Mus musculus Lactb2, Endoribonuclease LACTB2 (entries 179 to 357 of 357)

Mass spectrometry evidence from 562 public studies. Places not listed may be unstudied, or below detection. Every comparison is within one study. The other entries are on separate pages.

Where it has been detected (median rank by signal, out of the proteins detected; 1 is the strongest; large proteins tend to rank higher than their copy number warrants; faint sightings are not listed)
ileum; #3000 of 6100 (1 study)
embryo head; #3300 of 7400 (1 study)
neural stem cells; #3000 of 6000 (2 studies, 1900 to 4100)
Hoxb8 progenitor cells; #2700 of 4800 (1 study)
cortico-hippocampal neurons; #2400 of 4000 (1 study)
Y1 cells; #2300 of 3400 (1 study)
morula; #2600 of 4300 (2 studies, 2100 to 3000)
intestinal epithelial cells; #3400 of 7300 (1 study)
activated CD4+ T cells; #2700 of 4600 (2 studies, 2300 to 3100)
immortalized macrophages; #2800 of 4900 (1 study)
MutuDC cells; #3200 of 6400 (1 study)
retina; #3100 of 6100 (5 studies, 2700 to 3500)
B cells; #3300 of 6800 (2 studies, 2500 to 4100)
lung neutrophils; #2600 of 4000 (2 studies, 2200 to 2900)
neural retina; #3200 of 6200 (2 studies, 2500 to 4000)
activated B cells; #3600 of 7800 (2 studies, 3100 to 4100)
inhibitory forebrain neurons; #2500 of 3800 (1 study)
peritoneal exudate cells; #2900 of 4700 (1 study)
brain; #3200 of 6000 (24 studies, middle half 2700 to 3400)
preMegE bone marrow progenitors; #2700 of 4200 (1 study)
cortical cultures (Mus musculus with Human alphaherpesvirus 1); #2800 of 4100 (1 study)
hippocampal neurons; #3700 of 7300 (2 studies, 2600 to 4800)
preCFU-E bone marrow progenitors; #2900 of 4400 (1 study)
corpus callosum; #3100 of 5100 (2 studies, 2600 to 3700)
paw skin; #3700 of 6900 (2 studies, 3600 to 3700)
prefrontal cortex; #3600 of 6300 (2 studies, 3500 to 3700)
bone marrow; #4000 of 7600 (2 studies, 3900 to 4000)
AML cells; #3400 of 5600 (1 study)
striatum; #4100 of 7800 (3 studies, 2000 to 4400)
Th17 cells; #3600 of 6000 (1 study)
marginal zone B cells; #3300 of 4900 (1 study)
spinal cord macrophages; #4300 of 8400 (1 study)
splenic marginal zone B cells; #3300 of 4900 (1 study)
spermatocytes; #4000 of 7000 (1 study)
E0771 cells; #3700 of 6000 (1 study)
spleen B cells; #3700 of 5900 (2 studies, 3600 to 3800)
testis; #4400 of 8400 (3 studies, 3100 to 5500)
cortical neurons; #4000 of 6900 (1 study)
round spermatids; #3500 of 5200 (1 study)
head; #3800 of 5800 (1 study)
blood myeloid cells; #3900 of 6000 (1 study)
colon epithelium (Mus musculus with Citrobacter rodentium); #4100 of 6300 (1 study)
posterior presomitic mesoderm; #4400 of 7400 (1 study)
spermatogonia; #4500 of 7300 (1 study)
somites; #4700 of 7500 (1 study)
anterior presomitic mesoderm; #4700 of 7500 (1 study)
mast cells; #4600 of 6600 (1 study)
MIN6 cells; #5300 of 8300 (1 study)
mammary xenograft tumor (Homo sapiens with Mus musculus); #5400 of 8100 (1 study)

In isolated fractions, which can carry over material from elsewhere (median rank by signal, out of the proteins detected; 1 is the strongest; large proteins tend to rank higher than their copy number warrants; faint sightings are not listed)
kidney, nuclear extract; #170 of 7200 (1 study)
kidney, mitochondria; #82 of 1100 (2 studies, 41 to 120)
primary hepatocytes, culture medium; #160 of 2900 (1 study)
kidney, extracted fraction; #300 of 2300 (1 study)
liver, nuclear extract; #500 of 6500 (1 study)
liver, post-nuclear supernatant; #400 of 3800 (1 study)
liver, mitochondria; #300 of 1600 (9 studies, middle half 250 to 340)
liver, cytoplasm; #700 of 6600 (1 study)
kidney tubular epithelial cells, mitochondria; #400 of 1400 (1 study)
brown adipocytes, mitochondria; #630 of 3200 (1 study)
liver, membranes; #690 of 3500 (1 study)
skeletal muscle, soluble fraction; #660 of 3100 (1 study)
primary hepatocytes, insoluble fraction; #590 of 2200 (1 study)
heart left ventricle, soluble fraction; #1000 of 5500 (1 study)
C2C12 cells, cytoplasm; #1300 of 6900 (1 study)
gonadal white adipocytes, culture medium; #1300 of 6900 (1 study)
brain microvessels, microvascular fragments; #1700 of 9100 (1 study)
embryonic stem cells, nucleus; #1200 of 4200 (1 study)
stem cells, chromatin; #1200 of 4300 (1 study)
embryonic stem cells, chromatin; #2100 of 7900 (1 study)
bone marrow, cytoplasm; #2100 of 7300 (1 study)
hippocampus, cytosol; #2200 of 7800 (1 study)
cerebral cortex, cytosol; #2400 of 8200 (1 study)

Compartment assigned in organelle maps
cytosol (UniProt gives mitochondrion); RAW264.7 cells
cytoplasm (UniProt gives mitochondrion); liver

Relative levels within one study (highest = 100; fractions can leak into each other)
kidney mitochondria 100, liver mitochondria 95, brown adipose tissue mitochondria 5, heart mitochondria 3
left ventricle 100, right ventricle 93, left atrium 46, right atrium 44
podocytes 100, mesangial cells 44, glomerular endothelial cells 44
kidney 100, liver 51, brain 11
blastocyst 100, morula 27, 8-cell embryo 25, 4-cell embryo 14, down to MII oocytes 8
skeletal muscle 100, muscle-tendon junction 97, tendon 32
kidney 100, liver 53, brain 10
kidney 100, liver 44, skeletal muscle 7, subcutaneous white adipose tissue 7, down to spleen 2
sciatic nerve 100, dorsal root ganglion 52, dorsal spinal cord 36, paw skin 28
fractions of neural stem cells: cytosol 100, whole 47, nucleus 13
fractions of 4T1 cells: large extracellular vesicles 100, motile vesicles 93, 2800 g pellet 92, blebbisomes 73, down to small extracellular vesicles 46

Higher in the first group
trametinib plus nintedanib (3 days) vs untreated [secreted proteins in concentrated culture supernatant of mouse 9091 pancreatic cancer cells]: 1.7-fold (n=3)
activated vs naive [primary B cells from mouse lymph nodes]: 2.9-fold (n=3)
TLR9 ligand added vs none, in wild-type B cells stimulated with anti-IgM and anti-CD40 [splenic CD23+ B cells from mice, purified and stimulated in vitro]: 2-fold (n=4)
TLR9 ligand added vs none, in Rock1 knockout B cells stimulated with anti-IgM and anti-CD40 [splenic CD23+ B cells from mice, purified and stimulated in vitro]: 1.8-fold (n=4)
anti-CD40 + IL-4 (40 h) vs naive [B cells purified from lymph nodes of adult C57BL/6 mice]: 2.3-fold (n=3)
anti-IgM (40 h) vs naive [B cells purified from lymph nodes of adult C57BL/6 mice]: 1.6-fold (n=3)
anti-IgM + anti-CD40 (40 h) vs naive [B cells purified from lymph nodes of adult C57BL/6 mice]: 2.5-fold (n=3)
anti-IgM + anti-CD40 + IL-4 (40 h) vs naive [B cells purified from lymph nodes of adult C57BL/6 mice]: 5.1-fold (n=3)
anti-IgM + IL-4 (40 h) vs naive [B cells purified from lymph nodes of adult C57BL/6 mice]: 4.1-fold (n=3)
blastocyst vs full-grown oocyte [blastocysts from C57BL/6J female x PWK/PhJ male mice, cultured in vitro from 8-cell embryos vs full-grown oocytes of C57BL/6J female mice]: quantified only in Blastocyst (n=2)
4 weeks vs 1 week of age [brain of C57BL/6J mice]: 2-fold (n=9)
CD3/CD28 stimulation for 48 h vs not stimulated, Foxk1 knockout [CD8+ T cells from wild-type mice]: 1.8-fold (n=4)
day 3 vs day 0 of reprogramming, wild-type [mouse embryonic fibroblasts and early iPSC colonies during reprogramming with Yamanaka factors]: 2.1-fold (n=3)
2i + LIF medium vs serum + LIF medium [46C mouse embryonic stem cells]: 1.7-fold (n=2)
4 weeks vs 1 week of age [kidney of C57BL/6J mice]: 4.2-fold (n=10)
postnatal day 30 vs postnatal day 1, wild type [whole lenses of postnatal day 30 C57BL/6J mice vs whole lenses of postnatal day 1 C57BL/6J mice]: 1.7-fold (n=3)
Coasy ASO vs control ASO, both on CDAHFD [liver of mice]: 1.9-fold (n=6)
NPLC0393 vs no NPLC0393, both with CCl4 [liver of male C57BL/6 mice]: 2.5-fold (n=3)
4 weeks vs 1 week of age [liver of C57BL/6J mice]: 3.9-fold (n=10)
IL-4 and IL-33 vs untreated [cultured primary mouse mast cells]: 2.2-fold (n=4)
IgE, IL-4 and IL-33 vs untreated [cultured primary mouse mast cells]: 2.3-fold (n=4)
lean-mouse adipocyte EVs (SEC) vs vehicle [SILAC heavy-labelled mouse MIN6 insulinoma cells]: 1.7-fold (n=4)
lean-mouse adipocyte EVs (ultracentrifugation) vs vehicle [SILAC heavy-labelled mouse MIN6 insulinoma cells]: 1.6-fold (n=4)
obese-mouse adipocyte EVs (ultracentrifugation) vs vehicle [SILAC heavy-labelled mouse MIN6 insulinoma cells]: 1.7-fold (n=4)
24 h 2D culture of primary hepatocytes vs whole liver [primary hepatocytes isolated from liver of adult male C57BL/6NTac mice and 2D-cultured vs liver of adult male C57BL/6NTac mice]: 2.4-fold (n=8)
Tekt5 knockout vs wild type [epididymal spermatozoa of adult C57BL/6J mice]: 18-fold (n=3)
cold (5 °C) vs thermoneutral (30 °C), 3 weeks [subcutaneous white adipose tissue of male C57BL/6J mice]: 2.8-fold (n=5)
Mov10l1 conditional knockout vs littermate control [testes of adult mice]: 2.8-fold (n=5)
5% protein vs 20% protein diet, both high-carbohydrate, wild type [white adipose tissue of mice]: 1.8-fold (n=4)

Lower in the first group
leukemia with heterozygous mutant IL7R vs control pro/pre-B cells [sorted CD45-intermediate B220-intermediate IgM-negative pro- and pre-B cell precursors from bone marrow of mice]: 1.5-fold (n=3)
high-fat diet vs normal chow diet [interscapular brown adipose tissue of mice]: 1.4-fold (n=4)
wild-type C. rodentium-attached cells (6 dpi) vs uninfected [EpCAM+ colonic epithelial cells sorted from distal colon of C57BL/6 mice]: 1.6-fold (n=3)
CRM12 C. rodentium-attached cells (6 dpi) vs uninfected [EpCAM+ colonic epithelial cells sorted from distal colon of C57BL/6 mice]: 1.5-fold (n=3)
CYLD-deficient vs wild-type, day 3 of reprogramming [mouse embryonic fibroblasts and early iPSC colonies during reprogramming with Yamanaka factors]: 2.2-fold (n=3)
CYLD-deficient vs wild-type, day 4 of reprogramming [mouse embryonic fibroblasts and early iPSC colonies during reprogramming with Yamanaka factors]: 2.9-fold (n=3)
24 h of epiblast-like cell induction vs untreated [mouse embryonic stem cells (E14TG2a) differentiated towards epiblast-like cells]: 1.6-fold (n=4)
48 h of epiblast-like cell induction vs untreated [mouse embryonic stem cells (E14TG2a) differentiated towards epiblast-like cells]: 2.5-fold (n=4)
72 h of epiblast-like cell induction vs untreated [mouse embryonic stem cells (E14TG2a) differentiated towards epiblast-like cells]: 2.5-fold (n=4)
serum/LIF steady state vs 2iL ground state [mouse E14Tg2a embryonic stem cells]: 1.7-fold (n=3)
epiblast-like stem cells (72 h) vs 2iL ground state [mouse E14Tg2a embryonic stem cells]: 2-fold (n=3)
2iL to serum/LIF for 3 days vs 2iL [mouse E14Tg2a embryonic stem cells]: 2.2-fold (n=3)
2iL to serum/LIF for 7 days vs 2iL [mouse E14Tg2a embryonic stem cells]: 2.1-fold (n=3)
epiblast-like cells (48 h differentiation) vs naive embryonic stem cells, both wild type [epiblast-like cells differentiated for 48 h from mouse J1 embryonic stem cells vs naive mouse J1 embryonic stem cells cultured in 2i/LIF]: 2.1-fold (n=3)
4 weeks high-fat diet then 4 weeks chow vs 8 weeks regular chow [epididymal visceral white adipose tissue of mice]: 2.6-fold (n=5)
48 h vs 0 h [mouse embryonic stem cell-derived gastruloids]: 2.5-fold (n=3)
72 h vs 0 h [mouse embryonic stem cell-derived gastruloids]: 2.9-fold (n=3)
96 h vs 0 h [mouse embryonic stem cell-derived gastruloids]: 2.7-fold (n=3)
120 h vs 0 h [mouse embryonic stem cell-derived gastruloids]: 1.5-fold (n=3)
TGFB1 vs untreated, in wild-type hepatocytes [conditioned medium (secretome) of cultured wild-type mouse hepatocytes]: 1.7-fold (n=4)
wild-type Citrobacter rodentium infection vs uninfected [intestinal epithelial cells isolated from the colon of mice]: 1.7-fold (n=2)
unilateral ureteral obstruction vs sham operation [kidney of adult mice]: 5.6-fold (n=5)
DEN-induced tumor vs saline-treated liver [mitochondria isolated from liver of adult C3H/HeJ mice]: 3.8-fold (n=8)
DEN-induced tumor vs nontumor tissue of DEN-treated mice [mitochondria isolated from liver of adult C3H/HeJ mice]: 1.9-fold (n=9)
Apc/Smad4 intestinal cancer cachexia vs wild-type littermates, females [liver of C57BL/6N-background mice]: 1.5-fold (n=2)
Apc/Smad4 intestinal cancer cachexia vs wild-type littermates, males [liver of C57BL/6N-background mice]: 1.7-fold (n=2)
SEKI melanoma xenograft cachexia vs tumour-free controls, females [liver of BALB/c nude mice]: 1.6-fold (n=2)
SEKI melanoma xenograft cachexia vs tumour-free controls, males [liver of BALB/c nude mice]: 1.8-fold (n=2)
CDAHFD vs regular chow [liver of mice]: 1.7-fold (n=6)
CCl4 vs olive oil control [liver of male C57BL/6 mice]: 1.7-fold (n=3)
advanced NASH (fibrotic) vs normal [liver of mice]: 1.6-fold (n=8)
hepatocyte-specific Atg7 knockout vs control [cytoplasmic fraction of livers from 3-month-old C57BL/6 mice]: 1.6-fold
C26 tumour-bearing cachexia vs PBS control, both vehicle-treated [liver of adult male CD2F1 mice]: 2.4-fold (n=4)
low arginine vs normal arginine medium, both with DMSO [mouse MBEC4 brain microvascular endothelial cells]: 1.6-fold (n=3)
Pkp2 conditional knockout vs control [right ventricle of mice]: 1.3-fold (n=5)

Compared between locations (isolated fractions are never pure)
MoVes vs small EVs [extracellular vesicles from mouse 4T1 breast cancer cells]: 2.2-fold higher (n=3)
BFP-positive vs reporter-negative cells [FACS-sorted cells from mouse embryonic stem cell-derived gastruloids]: 2.4-fold higher (n=3)
kidney vs brain [Mus musculus]: 9.4-fold higher (n=2)
kidney vs brain [Mus musculus]: 9.7-fold higher (n=2)
kidney vs liver, ZT4 [Mus musculus nuclear extract]: 2.8-fold higher (n=3)
kidney vs liver, ZT7 [Mus musculus nuclear extract]: 3.1-fold higher (n=3)
left atrium vs left ventricle [heart tissue of mice]: 2-fold lower (n=3)
liver vs heart [Mus musculus mitochondria]: 30-fold higher (n=5)
liver vs brain [Mus musculus]: 4.9-fold higher (n=2)
liver vs brain [Mus musculus]: 5.1-fold higher (n=2)
lung vs kidney [Mus musculus]: 1300-fold lower (n=3)
lung vs liver [Mus musculus membranes]: quantified only in Liver untreated (n=3)
lung vs liver, ZT7 [Mus musculus nuclear extract]: 5.3-fold lower (n=3)
lung vs liver, ZT10 [Mus musculus nuclear extract]: 17-fold lower (n=3)
nucleus vs whole cell input [mouse neural stem cells]: 3.6-fold lower (n=4)
nucleus vs cytosol [mouse neural stem cells]: 7.7-fold lower (n=4)
sorted mast cells vs total peritoneal exudate cells [Mus musculus]: 2.1-fold lower (n=6)
pDC vs cDC1 [Mus musculus]: 2.5-fold higher (n=4)
pDC vs cDC2 [Mus musculus]: 2.2-fold higher (n=4)
podocytes vs endothelial cells [Mus musculus]: 2.3-fold higher (n=5)
right atrium vs right ventricle [heart tissue of mice]: 2.1-fold lower (n=3)
exosomes vs parental cell lysate [Mus musculus T-cell blasts]: 3.8-fold lower (n=3)
TIS vs parental cell lysate [Mus musculus T-cell blasts]: 2.7-fold lower (n=3)
exosomes vs parental cell lysate [Mus musculus T-cell blasts]: 1.7-fold lower (n=3)
tendon vs central muscle [soleus muscle of mice, dissected into parts]: 2.8-fold lower (n=4)
tendon vs muscle-tendon junction [soleus muscle of mice, dissected into parts]: 2.7-fold lower (n=4)

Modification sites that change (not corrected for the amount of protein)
S235 phosphorylation (Q99KR3): human ULK1 re-expression vs vector control, both starved in HBSS [ULK1/ULK2 double knockout mouse embryonic fibroblasts]: 2.8-fold higher (n=5)
T279 phosphorylation (Q99KR3): long-acting glucagon analogue vs vehicle, chow diet [liver of mice]: 1.6-fold lower (n=4)
T279 phosphorylation (Q99KR3): full-length Fgfr2 overexpression vs GFP [mouse NMuMG mammary epithelial cells stably expressing the indicated construct]: 1.5-fold lower (n=4)
T279 phosphorylation (Q99KR3): Fgfr2 lacking exon 18 overexpression vs GFP [mouse NMuMG mammary epithelial cells stably expressing the indicated construct]: 2.3-fold lower (n=4)